# Kidney lipids in whole-body Gclc knockout versus Gclc floxed control mice (negative-ion mode)

Mice carrying floxed Gclc together with a ubiquitous tamoxifen-inducible Cre (Rosa26-CreERT2) were compared with floxed controls lacking Cre; both groups received five daily tamoxifen injections and kidneys were collected about two weeks later. Gclc encodes the catalytic subunit of glutamate-cysteine ligase, the rate-limiting enzyme of glutathione synthesis, so its loss depletes the main cellular antioxidant thiol. Whole-kidney lipids were profiled by reversed-phase LC-MS in negative-ion mode.

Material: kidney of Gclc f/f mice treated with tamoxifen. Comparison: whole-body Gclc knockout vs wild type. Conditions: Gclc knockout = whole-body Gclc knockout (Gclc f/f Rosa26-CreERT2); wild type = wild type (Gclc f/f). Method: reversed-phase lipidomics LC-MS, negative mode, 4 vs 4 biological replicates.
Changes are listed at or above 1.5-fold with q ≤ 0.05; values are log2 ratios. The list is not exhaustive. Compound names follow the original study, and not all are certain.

Of 217 compounds compared, none was higher and 1 lower in “Gclc knockout” than in “wild type”.

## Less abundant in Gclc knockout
FA 14:1;2O	-2.7, q=0.04

A dihydroxylated tetradecenoic fatty acid (FA 14:1;2O) was lower in knockout kidneys. Its structure is assigned from mass and fragments only, so the exact identity of this oxidized fatty acid is tentative.